## Akkermansia muciniphila Amuc_1428 Phosphate acetyltransferase [B2UKX7]

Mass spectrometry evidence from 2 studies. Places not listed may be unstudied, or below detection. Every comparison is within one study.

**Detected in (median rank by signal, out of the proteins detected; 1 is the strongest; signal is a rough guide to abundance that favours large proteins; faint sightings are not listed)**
  feces (Mus musculus with Bacteroides caecimuris with Akkermansia muciniphila)	rank 2600 of 3900 (1 study)

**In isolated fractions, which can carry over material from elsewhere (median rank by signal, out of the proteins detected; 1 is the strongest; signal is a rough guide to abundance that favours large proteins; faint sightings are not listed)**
  cultured cells, extracellular vesicles	rank 310 of 1200 (1 study)

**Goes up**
  added Akkermansia muciniphila vs Bacteroides caecimuris alone, in control mice, in feces of gnotobiotic mice colonized with Bacteroides caecimuris: quantified only in wild type, +Akkermansia (n=6)

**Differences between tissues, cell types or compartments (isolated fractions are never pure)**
  extracellular vesicles vs EV-free supernatant, in secreted fractions of Akkermansia muciniphila culture medium: 2.5x higher (n=3)